== Proteus mirabilis katA (Catalase) ==

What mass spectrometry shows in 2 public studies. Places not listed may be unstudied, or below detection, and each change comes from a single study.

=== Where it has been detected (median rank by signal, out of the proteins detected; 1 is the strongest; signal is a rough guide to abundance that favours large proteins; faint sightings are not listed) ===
- biofilm (Proteus mirabilis with Escherichia coli with Enterococcus faecalis) [#120 of 5700 (1 study)]
- biofilm (Proteus mirabilis with Escherichia coli) [#120 of 5300 (1 study)]
- biofilm (Proteus mirabilis with Enterococcus faecalis) [#140 of 5000 (1 study)]
- cultured cells [#180 of 1700 (1 study)]